Pseudomonas aeruginosa PA5313 (Probable pyridoxal-dependent aminotransferase)

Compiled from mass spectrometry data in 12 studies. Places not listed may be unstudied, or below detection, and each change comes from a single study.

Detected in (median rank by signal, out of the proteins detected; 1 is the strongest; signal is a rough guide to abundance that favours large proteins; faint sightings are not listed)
cultured cells: #630 of 3100 (8 studies, middle half 390 to 840)
cultured cells (Pseudomonas aeruginosa with Pseudomonas phage phiKZ): #660 of 3000 (2 studies, 610 to 720)
cultured cells (Pseudomonas aeruginosa with Pseudomonas phage WCHPA-P1): #1600 of 3400 (1 study)

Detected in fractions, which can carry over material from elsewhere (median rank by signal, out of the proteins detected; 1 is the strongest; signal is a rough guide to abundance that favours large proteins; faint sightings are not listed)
cultured cells, extracellular vesicles: #440 of 1500 (2 studies, 350 to 530)

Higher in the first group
hydrogen peroxide (2 h) vs untreated 2 h control — Pseudomonas aeruginosa clinical isolate LESB58 grown in cation-adjusted Mueller-Hinton broth — 1.5-fold (n=4)

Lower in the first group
oxaborole-resistant mutant 7 vs wild type — Pseudomonas aeruginosa cultured in LB medium to early stationary phase — 1.6-fold (n=4)